# Gly-Pro-Lys

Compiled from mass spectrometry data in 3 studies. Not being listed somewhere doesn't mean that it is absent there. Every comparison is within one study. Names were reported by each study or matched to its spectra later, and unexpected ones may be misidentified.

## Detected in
jejunum lumen (Homo sapiens): 1 study
cecal contents (Mus musculus): 1 study
cecal contents (Mus musculus with Eggerthella lenta): 1 study
large intestine contents (Mus musculus): 1 study
large intestine contents (Mus musculus with Eggerthella lenta): 1 study
small intestine contents (Mus musculus): 1 study
small intestine contents (Mus musculus with Eggerthella lenta): 1 study
small intestine lumen (microbial community with Homo sapiens): 1 study
stool (microbial community with Homo sapiens): 1 study